# Toxoplasma gondii TGGT1_271050 – SAG-related sequence SRS34A

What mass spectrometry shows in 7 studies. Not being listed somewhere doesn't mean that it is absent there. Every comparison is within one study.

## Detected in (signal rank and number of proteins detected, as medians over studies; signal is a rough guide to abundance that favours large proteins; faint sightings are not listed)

• tachyzoites	#12 of 4400 (3 studies, 12 to 51)
• cultured cells	#13 of 2600 (1 study)

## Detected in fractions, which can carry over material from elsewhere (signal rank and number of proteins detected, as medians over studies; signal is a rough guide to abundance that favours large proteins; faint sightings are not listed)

• tachyzoites, secreted proteins	#5 of 610 (1 study)
• tachyzoites, exosomes	#5 of 320 (1 study)
• tachyzoites, ectosomes	#5 of 230 (1 study)
• tachyzoites, vesicle-depleted supernatant	#42 of 510 (1 study)
• tachyzoites, cytoskeleton	#87 of 980 (1 study)

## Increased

• Toxoplasma gondii infection vs uninfected [cultured human cells]: quantified only in infected (n=6)
• Toxoplasma gondii infection vs uninfected [mitochondria enriched from cultured human cells]: quantified only in infected (n=3)